== BT_4063 (NADH dehydrogenase I, chain I) in Bacteroides thetaiotaomicron [Q8A0F8] ==

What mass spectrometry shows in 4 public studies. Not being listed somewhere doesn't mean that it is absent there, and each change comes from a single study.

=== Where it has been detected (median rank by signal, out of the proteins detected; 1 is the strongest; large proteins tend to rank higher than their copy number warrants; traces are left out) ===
• cultured cells (Bacteroides thetaiotaomicron with Agathobacter rectalis)	no. 1100 of 2000 (1 study)
• cultured cells	no. 1300 of 2000 (3 studies, 890 to 1400)

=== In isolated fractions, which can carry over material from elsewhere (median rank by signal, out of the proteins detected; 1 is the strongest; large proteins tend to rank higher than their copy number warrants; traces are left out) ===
• cultured cells, membranes	no. 660 of 3200 (1 study)

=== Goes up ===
• co-culture with Agathobacter rectalis vs mono-culture, in Bacteroides thetaiotaomicron grown anaerobically in mGAM medium: 1.8-fold (n=4)

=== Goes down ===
• rokA deletion in ppGpp0 background vs ppGpp0 alone, in whole cells of Bacteroides thetaiotaomicron VPI-5482: 2.4-fold (n=6)